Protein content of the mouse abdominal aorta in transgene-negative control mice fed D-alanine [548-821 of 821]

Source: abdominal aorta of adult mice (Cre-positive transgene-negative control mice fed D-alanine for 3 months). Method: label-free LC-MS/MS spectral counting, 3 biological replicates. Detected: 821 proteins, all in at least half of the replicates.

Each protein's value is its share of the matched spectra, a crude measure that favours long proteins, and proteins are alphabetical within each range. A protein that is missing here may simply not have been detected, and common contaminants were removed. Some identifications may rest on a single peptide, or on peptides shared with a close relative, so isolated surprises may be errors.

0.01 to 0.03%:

| gene name | description |
| --- | --- |
| 9530053A07Rik | RIKEN cDNA 9530053A07 gene |
| Abhd14b | Putative protein-lysine deacylase ABHD14B |
| Abi3bp | ABI family member 3-binding protein |
| Ablim1 | Actin-binding LIM protein 1 |
| Acad9 | Complex I assembly factor ACAD9, mitochondrial |
| Acadsb | Short/branched chain specific acyl-CoA dehydrogenase, mitochondrial |
| Aco1 | Cytoplasmic aconitate hydratase |
| Acp1 | Low molecular weight phosphotyrosine protein phosphatase |
| Actr1a | Alpha-centractin |
| Acyp2 | Acylphosphatase-2 |
| Adhfe1 | Hydroxyacid-oxoacid transhydrogenase, mitochondrial |
| Agpat2 | 1-acyl-sn-glycerol-3-phosphate acyltransferase beta |
| Aimp2 | Aminoacyl tRNA synthase complex-interacting multifunctional protein 2 |
| Aldh1a1 | Aldehyde dehydrogenase 1A1 |
| Aldh9a1 | 4-trimethylaminobutyraldehyde dehydrogenase |
| Aldoc | Fructose-bisphosphate aldolase C |
| Anxa7 | Annexin A7 |
| Ap2b1 | AP-2 complex subunit beta |
| Apoa2 | Apolipoprotein A-II |
| Apool | MICOS complex subunit Mic27 |
| Aqp1 | Aquaporin-1 |
| Arf4 | ADP-ribosylation factor 4 |
| Arpc1b | Actin-related protein 2/3 complex subunit |
| Arpc4 | Actin-related protein 2/3 complex subunit 4 |
| Arpc5l | Actin-related protein 2/3 complex subunit 5-like protein |
| Atl3 | Atlastin-3 |
| Atp1a3 | Sodium/potassium-transporting ATPase subunit alpha-3 |
| Atp2a3 | Sarcoplasmic/endoplasmic reticulum calcium ATPase 3 |
| Atp2b1 | Plasma membrane calcium-transporting ATPase 1 |
| Atp2b4 | Plasma membrane calcium-transporting ATPase 4 |
| Atp5if1 | ATPase inhibitor, mitochondrial |
| Atp5me | ATP synthase F(0) complex subunit e, mitochondrial |
| Atp5pb | ATP synthase peripheral stalk subunit b, mitochondrial |
| Atp6v1a | V-type proton ATPase catalytic subunit A |
| B2m | Beta-2-microglobulin |
| Bckdha | 2-oxoisovalerate dehydrogenase subunit alpha, mitochondrial |
| Bgn | Biglycan |
| Capza1 | F-actin-capping protein subunit alpha-1 |
| Cav2 | Caveolin-2 |
| Cct2 | T-complex protein 1 subunit beta |
| Cct4 | T-complex protein 1 subunit delta |
| Cct7 | T-complex protein 1 subunit eta |
| Cd200 | OX-2 membrane glycoprotein |
| Cd34 | Hematopoietic progenitor cell antigen CD34 |
| Cdh5 | Cadherin-5 |
| Cdv3 | Protein CDV3 |
| Cfd | Complement factor D |
| Ckmt2 | Creatine kinase S-type, mitochondrial |
| Clta | Clathrin light chain |
| Clybl | Citramalyl-CoA lyase, mitochondrial |
| Cmpk1 | UMP-CMP kinase |
| Cndp2 | Cytosolic non-specific dipeptidase |
| Cnpy2 | Protein canopy homolog 2 |
| Cnpy4 | Protein canopy homolog 4 |
| Col6a2 | Collagen alpha-2(VI) chain |
| Copb2 | Coatomer subunit beta' |
| Cops3 | COP9 signalosome complex subunit 3 |
| Cops4 | COP9 signalosome complex subunit 4 |
| Cox6c | Cytochrome c oxidase subunit 6C |
| Crmp1 | Dihydropyrimidinase-related protein 1 |
| Cspg4 | Chondroitin sulfate proteoglycan 4 |
| Ctnnb1 | Catenin beta-1 |
| Dag1 | Dystroglycan 1 |
| Dbn1 | Drebrin |
| Dcps | m7GpppX diphosphatase |
| Dctn2 | Dynactin subunit 2 |
| Ddb1 | DNA damage-binding protein 1 |
| Ddt | D-dopachrome decarboxylase |
| Dmd | Dystrophin |
| Dnm2 | dynamin GTPase |
| Eea1 | Early endosome antigen 1 |
| Eef1b | Elongation factor 1-beta |
| Efemp1 | EGF-containing fibulin-like extracellular matrix protein 1 |
| Efhd2 | EF-hand domain-containing protein D2 |
| Egln3 | Prolyl hydroxylase EGLN3 |
| Ehd3 | EH domain-containing protein 3 |
| Eif3h | Eukaryotic translation initiation factor 3 subunit H |
| Eif4a1 | Eukaryotic initiation factor 4A-I |
| Eif4a3l1 | RNA helicase |
| Eln | Elastin |
| Emd | Emerin |
| Eml1 | Echinoderm microtubule-associated protein-like 1 |
| Eml2 | Echinoderm microtubule-associated protein-like 2 |
| Epb41 | Protein 4.1 |
| Ero1a | ERO1-like protein alpha |
| Erp44 | Endoplasmic reticulum resident protein 44 |
| Esam | Endothelial cell-selective adhesion molecule |
| Fhl3 | Four and a half LIM domains protein 3 |
| Filip1l | Filamin A-interacting protein 1-like |
| Fis1 | Mitochondrial fission 1 protein |
| Flot1 | Flotillin-1 |
| G6pdx | Glucose-6-phosphate 1-dehydrogenase X |
| Gdi1 | Rab GDP dissociation inhibitor alpha |
| Glo1 | Lactoylglutathione lyase |
| Glod4 | Glyoxalase domain-containing protein 4 |
| Glrx | Glutaredoxin-1 |
| Gna11 | Guanine nucleotide-binding protein subunit alpha-11 |
| Gnaq | Guanine nucleotide-binding protein G(q) subunit alpha |
| Gnb1 | Guanine nucleotide-binding protein G(I)/G(S)/G(T) subunit beta-1 |
| Gng12 | Guanine nucleotide-binding protein G(I)/G(S)/G(O) subunit gamma-12 |
| Gps1 | COP9 signalosome complex subunit 1 |
| Gpx3 | Glutathione peroxidase 3 |
| Grb2 | Growth factor receptor-bound protein 2 |
| Grcc10 | Protein C10 |
| Gstt3 | Glutathione S-transferase theta-3 |
| Gstz1 | Maleylacetoacetate isomerase |
| H2-Ab1 | H-2 class II histocompatibility antigen, A-D beta chain |
| Hagh | Hydroxyacylglutathione hydrolase, mitochondrial |
| Hdlbp | Vigilin |
| Hint1 | Adenosine 5'-monophosphoramidase HINT1 |
| Hnrnpm | Heterogeneous nuclear ribonucleoprotein M |
| Hnrnpul2 | Heterogeneous nuclear ribonucleoprotein U-like protein 2 |
| Hook2 | Protein Hook homolog 2 |
| Igfbp7 | Insulin-like growth factor-binding protein 7 |
| Ighg1 | Ig gamma-1 chain C region secreted form |
| Ighm | Immunoglobulin heavy constant mu |
| Igsf10 | Immunoglobulin superfamily member 10 |
| Impa1 | Inositol monophosphatase 1 |
| Isoc2a | Isochorismatase domain-containing protein 2A |
| Isyna1 | Inositol-3-phosphate synthase 1 |
| Itgb3 | Integrin beta-3 |
| Itih1 | Inter-alpha-trypsin inhibitor heavy chain H1 |
| Ivd | Isovaleryl-CoA dehydrogenase, mitochondrial |
| Jph2 | Junctophilin-2 |
| Kng1 | Kininogen-1 |
| Lap3 | Cytosol aminopeptidase |
| Ldhc | L-lactate dehydrogenase C chain |
| Letm1 | Mitochondrial proton/calcium exchanger protein |
| Lims1 | LIM and senescent cell antigen-like-containing domain protein 1 |
| Lman2 | Vesicular integral-membrane protein VIP36 |
| Lnpep | Leucyl-cystinyl aminopeptidase |
| Loxl1 | Lysyl oxidase homolog 1 |
| Lrp1 | Prolow-density lipoprotein receptor-related protein 1 |
| Lrrfip1 | Leucine-rich repeat flightless-interacting protein 1 |
| Lypla1 | Acyl-protein thioesterase 1 |
| M6pr | Cation-dependent mannose-6-phosphate receptor |
| Macrod1 | ADP-ribose glycohydrolase MACROD1 |
| Maob | Amine oxidase [flavin-containing] B |
| Map1b | Microtubule-associated protein 1B |
| Matr3 | Matrin-3 |
| Me1 | NADP-dependent malic enzyme |
| Mecr | Enoyl-[acyl-carrier-protein] reductase, mitochondrial |
| Mettl7a1 | Methyltransferase-like 7A1 |
| Mlec | Malectin |
| Mpp1 | 55 kDa erythrocyte membrane protein |
| Mustn1 | Musculoskeletal embryonic nuclear protein 1 |
| Myadm | Myeloid-associated differentiation marker |
| Myof | Myoferlin |
| Naca | Nascent polypeptide-associated complex subunit alpha, muscle-specific form |
| Nans | N-acetylneuraminate-9-phosphate synthase |
| Ndrg1 | Protein NDRG1 |
| Ndufa10 | NADH dehydrogenase [ubiquinone] 1 alpha subcomplex subunit 10, mitochondrial |
| Ndufa13 | NADH dehydrogenase [ubiquinone] 1 alpha subcomplex subunit 13 |
| Ndufa2 | NADH dehydrogenase [ubiquinone] 1 alpha subcomplex subunit 2 |
| Ndufa6 | NADH dehydrogenase [ubiquinone] 1 alpha subcomplex subunit 6 |
| Ndufs6 | NADH dehydrogenase [ubiquinone] iron-sulfur protein 6, mitochondrial |
| Ndufv3 | NADH dehydrogenase [ubiquinone] flavoprotein 3, mitochondrial |
| Nedd4 | HECT-type E3 ubiquitin transferase |
| Nherf2 | Na(+)/H(+) exchange regulatory cofactor NHE-RF2 |
| Nono | Non-POU domain-containing octamer-binding protein |
| Nqo1 | NAD(P)H dehydrogenase [quinone] 1 |
| Nr1d2 | Nuclear receptor subfamily 1 group D member 2 |
| Pacsin2 | Protein kinase C and casein kinase substrate in neurons protein 2 |
| Pafah1b1 | Platelet-activating factor acetylhydrolase IB subunit beta |
| Pak2 | Serine/threonine-protein kinase PAK 2 |
| Pcbp1 | Poly(rC)-binding protein 1 |
| Pdxk | Pyridoxal kinase |
| Pea15 | Astrocytic phosphoprotein PEA-15 |
| Pfdn4 | Prefoldin subunit 4 |
| Pfkl | ATP-dependent 6-phosphofructokinase, liver type |
| Pfn2 | Profilin-2 |
| Pgd | 6-phosphogluconate dehydrogenase, decarboxylating |
| Pgls | 6-phosphogluconolactonase |
| Pgrmc2 | Membrane-associated progesterone receptor component 2 |
| Plcd1 | 1-phosphatidylinositol 4,5-bisphosphate phosphodiesterase delta-1 |
| Pls1 | Plastin-1 |
| Plvap | Plasmalemma vesicle-associated protein |
| Pon3 | Serum paraoxonase/lactonase 3 |
| Por | NADPH--cytochrome P450 reductase |
| Postn | Periostin |
| Ppp1cb | Serine/threonine-protein phosphatase PP1-beta catalytic subunit |
| Ppp1r12b | Protein phosphatase 1 regulatory subunit 12B |
| Ppp1r12c | Protein phosphatase 1 regulatory subunit 12C |
| Ppp2cb | Serine/threonine-protein phosphatase 2A catalytic subunit beta isoform |
| Ppp2r1a | Serine/threonine-protein phosphatase 2A 65 kDa regulatory subunit A alpha isoform |
| Ppt1 | Palmitoyl-protein thioesterase 1 |
| Prkar2b | cAMP-dependent protein kinase type II-beta regulatory subunit |
| Prkcsh | Glucosidase 2 subunit beta |
| Psma3 | Proteasome subunit alpha type-3 |
| Psma5 | Proteasome subunit alpha type-5 |
| Psma6 | Proteasome subunit alpha type-6 |
| Psma7 | Proteasome subunit alpha type-7 |
| Psmb1 | Proteasome subunit beta type-1 |
| Psmb4 | Proteasome subunit beta type-4 |
| Psmb5 | Proteasome subunit beta type-5 |
| Psmb6 | Proteasome subunit beta type-6 |
| Psmc3 | 26S proteasome regulatory subunit 6A |
| Psmd11 | 26S proteasome non-ATPase regulatory subunit 11 |
| Psmd7 | 26S proteasome non-ATPase regulatory subunit 7 |
| Ptpn4 | Tyrosine-protein phosphatase non-receptor type 4 |
| Pygm | Glycogen phosphorylase, muscle form |
| Qdpr | Dihydropteridine reductase |
| Rab10 | Ras-related protein Rab-10 |
| Rab11b | Ras-related protein Rab-11B |
| Rab18 | Ras-related protein Rab-18 |
| Rab21 | Ras-related protein Rab-21 |
| Rab8a | Ras-related protein Rab-8A |
| Rac1 | Ras-related C3 botulinum toxin substrate 1 |
| Rack1 | Small ribosomal subunit protein RACK1 |
| Rbbp4 | Histone-binding protein RBBP4 |
| Rnh1 | Ribonuclease inhibitor |
| Rpl11 | Large ribosomal subunit protein uL5 |
| Rpl19 | Large ribosomal subunit protein eL19 |
| Rpl23a | Large ribosomal subunit protein uL23 |
| Rpl6 | Large ribosomal subunit protein eL6 |
| Rpl7a | Large ribosomal subunit protein eL8 |
| Rplp1 | Large ribosomal subunit protein P1 |
| Rps15a | Small ribosomal subunit protein uS8 |
| Rps17 | Small ribosomal subunit protein eS17 |
| Rps2 | Small ribosomal subunit protein uS5 |
| Rps28 | Small ribosomal subunit protein eS28 |
| Rps29 | Small ribosomal subunit protein uS14 |
| Rps3a | Small ribosomal subunit protein eS1 |
| Rps4x | Small ribosomal subunit protein eS4 |
| Rps8 | Small ribosomal subunit protein eS8 |
| Rrbp1 | Ribosome-binding protein 1 |
| S100a11 | Protein S100-A11 |
| S100a13 | Protein S100-A13 |
| S100a6 | Protein S100-A6 |
| Sacm1l | Phosphatidylinositol-3-phosphatase SAC1 |
| Scarb2 | Lysosome membrane protein 2 |
| Sec22b | Vesicle-trafficking protein SEC22b |
| Serpind1 | Heparin cofactor 2 |
| Serpinf2 | Alpha-2-antiplasmin |
| Sf3b3 | Splicing factor 3B subunit 3 |
| Sf3b5 | Splicing factor 3B subunit 5 |
| Sfn | 14-3-3 protein sigma |
| Sfxn3 | Sideroflexin-3 |
| Slc16a1 | Monocarboxylate transporter 1 |
| Slc1a5 | Amino acid transporter |
| Slc25a11 | Mitochondrial 2-oxoglutarate/malate carrier protein |
| Slc25a5 | ADP/ATP translocase 2 |
| Snap23 | Synaptosomal-associated protein 23 |
| Sntb2 | Beta-2-syntrophin |
| Snu13 | NHP2-like protein 1 |
| Snx3 | Sorting nexin-3 |
| Sptbn4 | Spectrin beta chain |
| Srsf1 | Serine/arginine-rich splicing factor 1 |
| St13 | Hsc70-interacting protein |
| Stip1 | Stress-induced-phosphoprotein 1 |
| Suclg2 | Succinate--CoA ligase [GDP-forming] subunit beta, mitochondrial |
| Sun2 | SUN domain-containing protein 2 |
| Suox | Sulfite oxidase, mitochondrial |
| Svil | Supervillin |
| Sypl1 | Synaptophysin-like protein 1 |
| Taf15 | TAF15 RNA polymerase II, TATA box binding protein (TBP)-associated factor |
| Tars1 | Threonine--tRNA ligase 1, cytoplasmic |
| Tceal3 | Transcription elongation factor A protein-like 3 |
| Tinagl1 | Tubulointerstitial nephritis antigen-like |
| Tmem205 | Transmembrane protein 205 |
| Tnks1bp1 | 182 kDa tankyrase-1-binding protein |
| Tpd52l2 | Tumor protein D54 |
| Trap1 | Heat shock protein 75 kDa, mitochondrial |
| Tsc22d1 | TSC22 domain family protein 1 |
| Tuba3a | Tubulin alpha-3 chain |
| Txndc17 | Thioredoxin domain-containing protein 17 |
| Txnl1 | Thioredoxin-like protein 1 |
| Ube2n | Ubiquitin-conjugating enzyme E2 N |
| Ugdh | UDP-glucose 6-dehydrogenase |
| Uqcr10 | Cytochrome b-c1 complex subunit 9 |
| Vdac3 | Non-selective voltage-gated ion channel VDAC3 |
| Vps29 | Vacuolar protein sorting-associated protein 29 |
| Vps35 | Vacuolar protein sorting-associated protein 35 |
| Ybx3 | Y-box-binding protein 3 |